**Proteins in a membrane-enriched pellet from UV-B-shielded Chlamydomonas reinhardtii cells (1 to 360 of 1802)**

Chlamydomonas reinhardtii cells were grown on acetate-containing TAP medium, moved to the minimal medium HSM, and kept for 16 h under dim white light behind a filter that blocks UV-B. These are the controls for a UV-B exposure experiment. The cells were broken with glass beads and spun at 20,000 g, and the pellet, enriched in membranes, was solubilized in SDS for analysis.

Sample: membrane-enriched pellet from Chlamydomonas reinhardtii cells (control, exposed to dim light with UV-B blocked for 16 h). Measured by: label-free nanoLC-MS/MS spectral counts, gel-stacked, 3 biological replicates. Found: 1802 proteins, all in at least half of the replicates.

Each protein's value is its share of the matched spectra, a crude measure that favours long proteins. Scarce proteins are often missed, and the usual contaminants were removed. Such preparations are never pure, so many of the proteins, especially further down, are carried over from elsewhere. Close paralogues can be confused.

- Chlorophyll a-b binding protein, chloroplastic (LhcII-1.3)  1.3%
- Elongation factor Tu, chloroplastic (A0A2K3D3E1)  1.2%
- Photosystem II CP47 reaction center protein (psbB)  0.85%
- ATP synthase subunit beta, chloroplastic (atpB)  0.8%
- Tubulin beta-1/beta-2 chain (TUBB1)  0.66%
- Photosystem II CP43 reaction center protein (psbC)  0.59%
- 5-methyltetrahydropteroyltriglutamate--homocysteine S-methyltransferase (CHLRE_03g180750v5)  0.51%
- Uncharacterized protein (CHLRE_09g396213v5)  0.5%
- Photosystem II D2 protein (psbD)  0.48%
- Photosystem I P700 chlorophyll a apoprotein A1 (psaA)  0.46%
- Small ribosomal subunit protein uS2c (rps2)  0.46%
- Elongation factor Tu, chloroplastic (CHLRE_12g516200v5)  0.46%
- Acetyl-coenzyme A synthetase (CHLRE_07g353450v5)  0.46%
- Oxygen-evolving enhancer protein 2, chloroplastic (PSBP)  0.45%
- ADP,ATP carrier protein (ABT)  0.43%
- Uncharacterized protein (CHLRE_09g392867v5)  0.42%
- Malate synthase (MS1)  0.41%
- Pherophorin domain-containing protein (CHLRE_06g258800v5)  0.41%
- ATP synthase subunit alpha, chloroplastic (atpA)  0.4%
- ATP synthase subunit beta, mitochondrial (ATP2)  0.4%
- Aconitate hydratase, mitochondrial (CHLRE_01g042750v5)  0.39%
- Elongation factor 3 (CHLRE_04g222700v5)  0.39%
- Uncharacterized protein (CHLRE_08g372100v5)  0.39%
- Cytochrome f (petA)  0.39%
- ADP,ATP carrier protein (CHLRE_08g358526v5)  0.39%
- Mitochondrial substrate carrier protein (CHLRE_16g672650v5)  0.38%
- Chlorophyll a-b binding protein CP29 (Lhcb4)  0.37%
- Tubulin alpha-1 chain (TUBA1)  0.37%
- Phosphoglycerate dehydrogenase (CHLRE_07g344400v5)  0.36%
- Elongation factor G, chloroplastic (CHLRE_02g076250v5)  0.33%
- Clathrin heavy chain (CHLRE_02g101400v5)  0.31%
- FAS1 domain-containing protein (CHLRE_09g394200v5)  0.31%
- Acetohydroxy-acid reductoisomerase (CHLRE_10g434750v5)  0.3%
- Histidine kinase/HSP90-like ATPase domain-containing protein (CHLRE_09g386750v5)  0.28%
- Uncharacterized protein (CHLRE_01g013700v5)  0.28%
- Ferredoxin--NADP reductase, chloroplastic (CHLRE_11g476750v5)  0.27%
- Large ribosomal subunit protein uL4 C-terminal domain-containing protein (CHLRE_09g397697v5)  0.27%
- Citrate synthase (CHLRE_03g149100v5)  0.27%
- CBS domain-containing protein (CHLRE_12g528000v5)  0.27%
- Photosystem I reaction center subunit II, chloroplastic (psaD)  0.26%
- Flagellar associated protein (CHLRE_02g081050v5)  0.26%
- Malate dehydrogenase, mitochondrial (Q42686)  0.26%
- AAA+ ATPase domain-containing protein (CHLRE_12g485800v5)  0.26%
- Uncharacterized protein (CHLRE_06g250100v5)  0.26%
- Uncharacterized protein (CHLRE_01g002500v5)  0.26%
- Biotin carboxylase (CHLRE_08g359350v5)  0.26%
- Uncharacterized membrane protein ycf78 (ycf78)  0.25%
- Glyceraldehyde-3-phosphate dehydrogenase A, chloroplastic (GAPA)  0.25%
- Eukaryotic translation initiation factor 3 subunit A (CHLRE_13g564250v5)  0.25%
- Photosystem I reaction center subunit III, chloroplastic (PSAF)  0.25%
- Eukaryotic translation initiation factor 3 subunit C (CHLRE_04g217550v5)  0.25%
- PB1 domain-containing protein (CHLRE_10g430501v5)  0.25%
- Small ribosomal subunit protein uS3c (rps3)  0.25%
- AAA+ ATPase domain-containing protein (CHLRE_17g720050v5)  0.25%
- H(+)-exporting diphosphatase (CHLRE_09g394436v5)  0.25%
- Uncharacterized protein (CHLRE_07g339150v5)  0.24%
- H(+)-transporting two-sector ATPase (CHLRE_10g461050v5)  0.24%
- Uncharacterized protein (CHLRE_06g269950v5)  0.24%
- rRNA 2'-O-methyltransferase fibrillarin (CHLRE_02g077300v5)  0.24%
- Chlorophyll a-b binding protein, chloroplastic (lhcb5)  0.24%
- NAD(P)-binding domain-containing protein (CHLRE_06g269050v5)  0.24%
- Ribulose bisphosphate carboxylase/oxygenase activase, chloroplastic (P23489)  0.23%
- Coatomer subunit alpha (CHLRE_13g565850v5)  0.23%
- D-lactate dehydrogenase (cytochrome) (CHLRE_06g288700v5)  0.23%
- Chlorophyll a-b binding protein, chloroplastic (LhcI-3)  0.23%
- 14-3-3-like protein (P52908)  0.23%
- Photosystem I P700 chlorophyll a apoprotein A2 (psaB)  0.22%
- Protein disulfide-isomerase (PDI)  0.22%
- Polyprotein of EF-Ts, chloroplastic (PETs)  0.22%
- RNA helicase (CHLRE_10g427700v5)  0.22%
- Fructose-bisphosphate aldolase 1, chloroplastic (ALDCHL)  0.22%
- mitochondrial processing peptidase (CHLRE_12g523850v5)  0.22%
- Phosphoglycerate kinase (CHLRE_11g467770v5)  0.22%
- Uncharacterized protein (CHLRE_12g509750v5)  0.22%
- Small ribosomal subunit protein RACK1 (GBLP)  0.22%
- CR057 protein (CHLRE_03g172300v5)  0.22%
- Photosystem II protein D1 (psbA)  0.22%
- 60S acidic ribosomal protein P0 (CHLRE_12g520500v5)  0.22%
- Uncharacterized protein (CHLRE_05g241950v5)  0.21%
- Uncharacterized protein (CHLRE_10g452450v5)  0.21%
- Rhodanese domain-containing protein (CHLRE_12g497300v5)  0.21%
- Geranylgeranyl diphosphate reductase, chloroplastic (CHLRE_01g050950v5)  0.2%
- Heat shock protein 90B (HSP90B)  0.2%
- Uncharacterized protein (CHLRE_14g630847v5)  0.2%
- Heat shock protein 90C (HSP90C)  0.2%
- Peroxiredoxin (CHLRE_02g114600v5)  0.2%
- Uncharacterized protein (CHLRE_06g272850v5)  0.19%
- 40S ribosomal protein S4 (CHLRE_06g308250v5)  0.19%
- Vacuolar proton pump subunit B (CHLRE_02g076350v5)  0.19%
- Polyadenylate-binding protein (CHLRE_01g039300v5)  0.19%
- Nucleolar protein 56 (CHLRE_12g525200v5)  0.19%
- ADP-ribosylglycohydrolase (CHLRE_11g477950v5)  0.19%
- Chlorophyll a-b binding protein, chloroplastic (LhcI-5)  0.19%
- SRCR domain-containing protein (CHLRE_04g231222v5)  0.19%
- Uncharacterized protein (CHLRE_16g696000v5)  0.19%
- Serine hydroxymethyltransferase (shmt)  0.18%
- RNA helicase (CHLRE_06g298650v5)  0.18%
- 2-oxoglutarate dehydrogenase, mitochondrial (CHLRE_12g537200v5)  0.18%
- Small ribosomal subunit protein uS9c (CHLRE_13g573351v5)  0.18%
- Ribulose bisphosphate carboxylase large chain (rbcL)  0.18%
- Coatomer subunit gamma (CHLRE_06g310750v5)  0.18%
- Uncharacterized protein (CHLRE_09g415550v5)  0.18%
- Small ribosomal subunit protein eS1 (CHLREDRAFT_168484)  0.18%
- Eukaryotic translation initiation factor 3 subunit B (CHLRE_03g190100v5)  0.18%
- malate dehydrogenase (MDH2)  0.17%
- Eukaryotic translation initiation factor 3 subunit L (CHLRE_17g697450v5)  0.17%
- Mitochondrial chaperonin 60 (cpn60C)  0.17%
- Uncharacterized protein (CHLRE_02g081250v5)  0.17%
- Pherophorin domain-containing protein (CHLRE_14g620600v5)  0.17%
- Sigma 54 modulation/S30EA ribosomal protein C-terminal domain-containing protein (CHLRE_05g237450v5)  0.17%
- ACT domain-containing protein (CHLRE_18g749447v5)  0.17%
- Transaldolase (CHLRE_01g032650v5)  0.16%
- ATP syntase-associated protein ASA1 (Asa1)  0.16%
- Uncharacterized protein (CHLRE_06g278255v5)  0.16%
- Golgi apparatus protein 1 (CHLRE_01g005050v5)  0.16%
- peptidylprolyl isomerase (CHLRE_03g189800v5)  0.16%
- Chlorophyll a-b binding protein, chloroplastic (LhcI-4)  0.16%
- Adenosylhomocysteinase (CHLRE_03g204250v5)  0.16%
- 40S ribosomal protein S3 (CHLRE_02g102250v5)  0.16%
- Uncharacterized protein (CHLRE_14g616700v5)  0.16%
- isocitrate lyase (CHLRE_06g282800v5)  0.16%
- Uncharacterized protein (CHLRE_06g263250v5)  0.16%
- Oxygen-evolving enhancer protein 3, chloroplastic (PSBQ)  0.16%
- ATP synthase gamma chain, chloroplastic (ATPC)  0.16%
- Chlorophyll a-b binding protein, chloroplastic (LhcI-7)  0.16%
- NADH dehydrogenase subunit 7 (CHLRE_09g405850v5)  0.16%
- Nop domain-containing protein (CHLRE_10g441400v5)  0.16%
- Dihydrolipoamide acetyltransferase component of pyruvate dehydrogenase complex (CHLRE_03g158900v5)  0.15%
- transketolase (CHLRE_02g080200v5)  0.15%
- GPR1/FUN34/yaaH family protein (CHLRE_17g700750v5)  0.15%
- 60S ribosomal protein L13 (CHLRE_14g630100v5)  0.15%
- Coatomer subunit beta (CHLRE_04g217921v5)  0.15%
- Uncharacterized protein (CHLRE_16g677000v5)  0.14%
- Uncharacterized protein (CHLRE_02g080700v5)  0.14%
- Uncharacterized protein (CHLRE_16g659950v5)  0.14%
- RRM domain-containing protein (CHLRE_06g275100v5)  0.14%
- Peptidase M24 domain-containing protein (CHLRE_13g604650v5)  0.14%
- NAD-dependent epimerase/dehydratase domain-containing protein (CHLRE_10g440050v5)  0.14%
- Uncharacterized protein (CHLRE_07g338050v5)  0.14%
- Plasma membrane ATPase (PMA2)  0.14%
- 14-3-3-like protein (erb14)  0.14%
- Uncharacterized protein (CHLRE_11g467535v5)  0.14%
- Actin (P53498)  0.14%
- Chlorophyll a-b binding protein, chloroplastic (CHLRE_07g344950v5)  0.14%
- Chlorophyll a-b binding protein, chloroplastic (LhcII-3)  0.14%
- Uncharacterized protein (CHLRE_17g712300v5)  0.14%
- Plastid lipid-associated protein/fibrillin conserved domain-containing protein (CHLRE_07g325736v5)  0.14%
- Ribosomal protein S1 homologue (S1)  0.14%
- Lysine--tRNA ligase (CHLRE_03g160500v5)  0.14%
- Uncharacterized protein (CHLRE_03g172950v5)  0.14%
- phosphopyruvate hydratase (CHLRE_12g513200v5)  0.14%
- MI domain-containing protein (CHLRE_09g415800v5)  0.14%
- T-complex protein 1 subunit gamma (CHLRE_10g443250v5)  0.13%
- Dihydrolipoyl dehydrogenase (CHLRE_18g749847v5)  0.13%
- SAP domain-containing protein (CHLRE_15g635650v5)  0.13%
- FAD-binding domain-containing protein (CHLRE_16g690431v5)  0.13%
- RRM domain-containing protein (CHLRE_09g392350v5)  0.13%
- Uncharacterized protein (CHLRE_11g477850v5)  0.13%
- 40S ribosomal protein S8 (CHLRE_06g272800v5)  0.13%
- Uncharacterized protein (CHLRE_07g340200v5)  0.13%
- Phytoene dehydrogenase (PDS)  0.13%
- Uncharacterized protein (CHLRE_12g535950v5)  0.13%
- Uncharacterized protein (CHLRE_17g705000v5)  0.13%
- Porphobilinogen deaminase, chloroplastic (CHLRE_16g663900v5)  0.13%
- Large ribosomal subunit protein bL9c (CHLRE_12g556050v5)  0.13%
- NAD(P) transhydrogenase, mitochondrial (CHLRE_01g054500v5)  0.13%
- alcohol dehydrogenase (CHLRE_17g746997v5)  0.13%
- Elongation factor Tu, chloroplastic (tufA)  0.13%
- Golgi apparatus protein 1 (CHLRE_12g512000v5)  0.13%
- Obg-like ATPase 1 (CHLRE_02g104900v5)  0.12%
- RNA helicase (CHLRE_04g223850v5)  0.12%
- Isopropylmalate dehydrogenase-like domain-containing protein (CHLRE_02g143250v5)  0.12%
- Succinate dehydrogenase [ubiquinone] flavoprotein subunit, mitochondrial (CHLRE_14g619133v5)  0.12%
- Aspartate aminotransferase (CHLRE_09g387726v5)  0.12%
- Alanine--tRNA ligase (CHLRE_02g143200v5)  0.12%
- Phosphatase PP2A regulatory subunit A/Splicing factor 3B subunit 1-like HEAT repeat domain-containing protein (CHLRE_11g477300v5)  0.12%
- Magnesium-chelatase subunit ChlI, chloroplastic (CHLI)  0.12%
- Uncharacterized protein (CHLRE_01g001100v5)  0.12%
- Uncharacterized protein (CHLRE_06g298350v5)  0.12%
- Sedoheptulose-1,7-bisphosphatase, chloroplastic (SBPase)  0.12%
- RNA helicase (CHLRE_17g719000v5)  0.12%
- amidophosphoribosyltransferase (CHLRE_05g234638v5)  0.12%
- DNA-directed RNA polymerase subunit beta'' (rpoC2)  0.12%
- pyruvate, phosphate dikinase (CHLRE_17g734548v5)  0.12%
- Chlorophyll a-b binding protein, chloroplastic (LhcII-4)  0.12%
- Small ribosomal subunit protein uS11 (RPS14)  0.12%
- 38 kDa ribosome-associated protein (Rap38)  0.12%
- Phototropin (PHOT)  0.12%
- Cytochrome b559 subunit alpha (psbE)  0.12%
- Chloroplast RNase J variant 1 (RNJ1)  0.12%
- Alpha-1,4 glucan phosphorylase (PHOA)  0.12%
- S-adenosylmethionine synthase (METM)  0.12%
- glutamate synthase (ferredoxin) (CHLRE_12g514050v5)  0.12%
- Uncharacterized protein (CHLRE_16g695050v5)  0.12%
- Uncharacterized protein (CHLRE_13g581600v5)  0.12%
- Uncharacterized protein (CHLRE_03g200250v5)  0.12%
- Long-chain-fatty-acid--CoA ligase (CHLRE_12g507400v5)  0.12%
- ATP synthase subunit b, chloroplastic (atpF)  0.12%
- AIG1-type G domain-containing protein (CHLRE_17g734300v5)  0.12%
- Uncharacterized protein (CHLRE_09g407700v5)  0.12%
- MI domain-containing protein (CHLRE_17g696250v5)  0.11%
- Photosystem I iron-sulfur center (psaC)  0.11%
- Chlorophyll a-b binding protein, chloroplastic (LhcI-1)  0.11%
- aspartate--tRNA ligase (CHLRE_06g279150v5)  0.11%
- C2H2-type domain-containing protein (CHLRE_03g152150v5)  0.11%
- Chlorophyll a-b binding protein, chloroplastic (Lhcb3)  0.11%
- Clp R domain-containing protein (CHLRE_02g090850v5)  0.11%
- Kinesin like calmodulin binding protein (KCBP)  0.11%
- Bacterial surface antigen (D15) domain-containing protein (CHLRE_03g175200v5)  0.11%
- E1 ubiquitin-activating enzyme (CHLRE_09g386400v5)  0.11%
- Uncharacterized protein (CHLRE_09g417200v5)  0.11%
- Uncharacterized protein (CHLRE_06g278750v5)  0.11%
- Small ribosomal subunit protein uS7 domain-containing protein (CHLRE_06g290950v5)  0.11%
- Methyltransferase (CHLRE_12g500500v5)  0.11%
- TOG domain-containing protein (CHLRE_01g015600v5)  0.11%
- Clp R domain-containing protein (CHLRE_43g760497v5)  0.11%
- DNA-directed RNA polymerase subunit (rpoC1)  0.11%
- Glucose-1-phosphate adenylyltransferase (STA6)  0.11%
- proline--tRNA ligase (CHLRE_10g429100v5)  0.11%
- Uncharacterized protein (CHLRE_01g011000v5)  0.11%
- TATA-binding protein interacting (TIP20) domain-containing protein (CHLRE_03g177053v5)  0.11%
- Small ribosomal subunit protein uS4c (rps4)  0.11%
- Uncharacterized protein (CHLRE_05g234637v5)  0.11%
- Aminomethyltransferase (CHLRE_03g193750v5)  0.11%
- Long-chain-fatty-acid--CoA ligase (CHLRE_13g566650v5)  0.11%
- Fatty acid photodecarboxylase, chloroplastic (FAP)  0.1%
- Adenylosuccinate lyase (CHLRE_13g565450v5)  0.1%
- Uncharacterized protein (CHLRE_06g293850v5)  0.1%
- Proton pump-interactor 1 (CHLRE_03g194350v5)  0.1%
- Malate dehydrogenase (CHLRE_02g145800v5)  0.1%
- Bifunctional lysine-specific demethylase and histidyl-hydroxylase (CHLRE_07g356600v5)  0.1%
- F-ATPase gamma subunit (CHLRE_15g635850v5)  0.1%
- Small ribosomal subunit protein uS2 (CHLREDRAFT_126059)  0.1%
- Tr-type G domain-containing protein (CHLRE_06g284750v5)  0.1%
- Uridine 5'-monophosphate synthase (CHLRE_01g048950v5)  0.1%
- 60S ribosomal protein L7 (CHLRE_12g537800v5)  0.1%
- Uncharacterized protein (CHLRE_02g077850v5)  0.1%
- Glucose-1-phosphate adenylyltransferase (CHLRE_13g567950v5)  0.1%
- Cytochrome b6-f complex subunit petO, chloroplastic (PETO)  0.1%
- ACT domain-containing protein (CHLRE_01g055453v5)  0.1%
- ABC transporter domain-containing protein (CHLRE_11g467781v5)  0.1%
- MPN domain-containing protein (CHLRE_01g016050v5)  0.1%
- Uncharacterized protein (CHLRE_01g012350v5)  0.1%
- SPX domain-containing protein (CHLRE_09g402775v5)  0.1%
- Plasma membrane ATPase (CHLRE_03g164600v5)  0.099%
- Eukaryotic translation initiation factor 3 subunit E (CHLRE_12g498100v5)  0.099%
- Starch synthase, chloroplastic/amyloplastic (CHLRE_17g721500v5)  0.099%
- V-type proton ATPase subunit H (CHLRE_01g027800v5)  0.099%
- aspartate-semialdehyde dehydrogenase (CHLRE_09g389689v5)  0.099%
- Large ribosomal subunit protein eL14 domain-containing protein (CHLRE_17g701200v5)  0.099%
- Protochlorophyllide reductase, chloroplastic (PORA)  0.098%
- Ribulose bisphosphate carboxylase small subunit, chloroplastic 1 (RBCS1)  0.098%
- Uncharacterized protein (CHLRE_09g416350v5)  0.098%
- adenylate kinase (CHLRE_12g557600v5)  0.097%
- RRM domain-containing protein (CHLRE_02g101950v5)  0.097%
- formate C-acetyltransferase (CHLRE_01g044800v5)  0.097%
- NADH:ubiquinone oxidoreductase 30kDa subunit domain-containing protein (CHLRE_07g327400v5)  0.097%
- Uncharacterized protein (CHLRE_17g722750v5)  0.096%
- Pherophorin domain-containing protein (CHLRE_09g396100v5)  0.096%
- 60S ribosomal protein L18a (CHLRE_01g047750v5)  0.096%
- cysteine-S-conjugate beta-lyase (CHLRE_16g669550v5)  0.096%
- Small ribosomal subunit protein eS19 (CHLRE_02g106600v5)  0.096%
- Pherophorin-C3 protein (CHLRE_06g278162v5)  0.096%
- TOG domain-containing protein (CHLRE_14g633750v5)  0.096%
- Uncharacterized protein (CHLRE_09g393200v5)  0.095%
- Prohibitin (CHLRE_12g519350v5)  0.093%
- fructose-bisphosphatase (CHLRE_12g510650v5)  0.092%
- HTH La-type RNA-binding domain-containing protein (CHLRE_10g441200v5)  0.092%
- Ribosomal protein eL8/eL30/eS12/Gadd45 domain-containing protein (CHLRE_10g420750v5)  0.092%
- Uncharacterized protein (CHLRE_16g680000v5)  0.091%
- 40S ribosomal protein S6 (CHLRE_09g400650v5)  0.091%
- Uncharacterized protein (CHLRE_01g020350v5)  0.09%
- cGMP-dependent protein kinase (CHLRE_12g493250v5)  0.09%
- Mitochondrial NADH:ubiquinone oxidoreductase 32 kDa subunit (Gclp1)  0.09%
- Chlorophyll a-b binding protein, chloroplastic (Lhca1)  0.09%
- isoleucine--tRNA ligase (CHLRE_16g651750v5)  0.09%
- Elongation factor Tu, chloroplastic (CHLRE_02g098450v5)  0.089%
- Thioredoxin M-type, chloroplastic (TRXM)  0.089%
- Lupus La protein (CHLRE_17g724200v5)  0.089%
- 3-oxoacyl-[acyl-carrier-protein] reductase (CHLRE_12g495850v5)  0.089%
- Phosphoribulokinase, chloroplastic (PRKA)  0.088%
- TPM domain-containing protein (CHLRE_03g182150v5)  0.088%
- Large ribosomal subunit protein uL6 alpha-beta domain-containing protein (CHLRE_12g494050v5)  0.088%
- GTP-binding nuclear protein (CHLRE_03g191050v5)  0.087%
- cytochrome-c oxidase (cox2b)  0.087%
- Ribosomal protein (CHLRE_02g088900v5)  0.086%
- Uncharacterized protein (CHLRE_17g734500v5)  0.086%
- Uncharacterized protein (CHLRE_17g701700v5)  0.086%
- BP28 C-terminal domain-containing protein (CHLRE_12g548000v5)  0.085%
- Uncharacterized protein (CHLRE_11g481500v5)  0.085%
- Uncharacterized protein (CHLRE_03g182450v5)  0.085%
- Citrate synthase (CHLRE_12g514750v5)  0.084%
- S1 motif domain-containing protein (CHLRE_12g490000v5)  0.084%
- Glutamine synthetase, chloroplastic (GLN2)  0.084%
- methionine synthase (CHLRE_06g250902v5)  0.084%
- Eukaryotic translation initiation factor 3 subunit K (CHLRE_12g515650v5)  0.084%
- peptidylprolyl isomerase (CHLRE_01g001750v5)  0.084%
- Prohibitin (CHLRE_02g088000v5)  0.083%
- Photosystem II stability/assembly factor (CHLRE_06g273700v5)  0.083%
- GPR1/FUN34/yaaH family protein (CHLRE_17g702900v5)  0.083%
- Magnesium-protoporphyrin IX methyltransferase C-terminal domain-containing protein (CHLRE_12g498550v5)  0.083%
- Chlorophyll a-b binding protein, chloroplastic (CHLRE_06g284250v5)  0.082%
- Uncharacterized protein (CHLRE_12g494750v5)  0.082%
- Phosphoribosylformylglycinamidine cyclo-ligase (CHLRE_07g318750v5)  0.082%
- Importin subunit alpha (CHLRE_04g215850v5)  0.082%
- Phosphoglycerate dehydrogenase (CHLRE_07g344550v5)  0.082%
- Cytochrome c1 (cyc1)  0.081%
- Eukaryotic translation initiation factor 3 subunit G (CHLRE_06g269450v5)  0.081%
- ADP-ribosylation factor (CHLRE_02g142687v5)  0.081%
- Sas10 C-terminal domain-containing protein (CHLRE_09g394399v5)  0.081%
- DNA-directed RNA polymerase subunit beta N-terminal section (rpoB1)  0.081%
- Peptidase M20 dimerisation domain-containing protein (CHLRE_12g508500v5)  0.081%
- Divinyl chlorophyllide a 8-vinyl-reductase, chloroplastic (CHLRE_01g042800v5)  0.081%
- Coatomer subunit beta' (CHLRE_02g118500v5)  0.08%
- Histone H4 (H4-I)  0.08%
- Mitochondrial carrier protein (CHLRE_02g094250v5)  0.08%
- Translocon Sec61/SecY plug domain-containing protein (CHLRE_03g171350v5)  0.08%
- UDP-glucose 6-dehydrogenase (CHLRE_06g278185v5)  0.08%
- arginine--tRNA ligase (CHLRE_03g143887v5)  0.079%
- Dynamin-related GTPase (CHLRE_05g245950v5)  0.079%
- malate dehydrogenase (NADP(+)) (NADP-mdh)  0.079%
- RRM domain-containing protein (CHLRE_01g026450v5)  0.079%
- phosphoglycerate mutase (2,3-diphosphoglycerate-independent) (CHLRE_06g272050v5)  0.079%
- threonine synthase (CHLRE_10g451900v5)  0.078%
- NADH dehydrogenase [ubiquinone] iron-sulfur protein 4, mitochondrial (CHLRE_03g146247v5)  0.078%
- ATPase ARSA1 (ARSA1)  0.078%
- acetyl-CoA carboxytransferase (CHLRE_12g519100v5)  0.078%
- SAM-dependent MTase RsmB/NOP-type domain-containing protein (CHLRE_06g273413v5)  0.078%
- AAA+ ATPase domain-containing protein (CHLRE_03g144967v5)  0.078%
- Mitochondrial NADH:ubiquinone oxidoreductase 19 kDa subunit (CHLRE_09g416150v5)  0.078%
- Alpha-amylase (CHLRE_08g362450v5)  0.077%
- S1 motif domain-containing protein (CHLRE_10g428750v5)  0.077%
- Uncharacterized protein (CHLRE_17g744147v5)  0.077%
- Pyruvate kinase (CHLRE_12g533550v5)  0.077%
- 60S ribosomal protein L13a (CHLRE_12g532550v5)  0.077%
- Mitochondrial substrate carrier protein (CHLRE_15g641200v5)  0.077%
- UDP-arabinopyranose mutase (EZY11)  0.077%
- UDP-sulfoquinovose synthase (SQD1)  0.076%
- ABC transporter domain-containing protein (CHLRE_07g335400v5)  0.076%
- Protein translocase subunit SecA (CHLRE_12g517900v5)  0.076%
- H/ACA ribonucleoprotein complex subunit 2 (CHLRE_16g690500v5)  0.076%
- adenylate kinase (CHLRE_12g494850v5)  0.076%
- fumarate hydratase (CHLRE_06g254400v5)  0.075%
- NADH dehydrogenase [ubiquinone] flavoprotein 1, mitochondrial (CHLRE_10g422600v5)  0.075%
- Uncharacterized protein (CHLRE_12g498250v5)  0.075%
- 3-hydroxyisobutyrate dehydrogenase (CHLRE_14g630859v5)  0.075%
- Eukaryotic translation initiation factor 3 subunit I (CHLRE_03g194400v5)  0.075%
- 30S ribosomal protein 3, chloroplastic (CHLRE_02g083950v5)  0.075%
- Sugar phosphate transporter domain-containing protein (CHLRE_01g045550v5)  0.075%
- dihydrolipoyllysine-residue succinyltransferase (CHLRE_07g343700v5)  0.074%
- LciB (Pmp1)  0.074%
- Carbamoyl phosphate synthase arginine-specific large chain, chloroplastic (CHLRE_08g358580v5)  0.074%
- GPR1/FUN34/yaaH family protein (CHLRE_17g702950v5)  0.073%
- Photosystem I reaction center subunit VI, chloroplastic (PSAH)  0.073%
- NusG-like N-terminal domain-containing protein (CHLRE_06g284550v5)  0.073%
- cGMP-dependent protein kinase (CPKG1)  0.073%
- Succinate dehydrogenase [ubiquinone] iron-sulfur subunit, mitochondrial (CHLRE_06g264200v5)  0.072%
- RRM domain-containing protein (CHLRE_17g741850v5)  0.072%
- ABC transporter domain-containing protein (CHLRE_15g637761v5)  0.072%
- Uncharacterized protein (CHLRE_09g388200v5)  0.071%

Thylakoid photosynthetic complexes dominate the top of the list: LHCII antenna, the PSII core subunits CP47, CP43 and D2, PsaA of photosystem I, cytochrome f and the chloroplast ATP synthase. Mitochondrial ATP synthase and ADP/ATP carriers are also prominent. High levels of malate synthase and acetyl-CoA synthetase fit the cells' earlier growth on acetate, and soluble proteins such as chloroplast elongation factor Tu and ribosomal proteins show that this crude pellet is not a pure membrane fraction.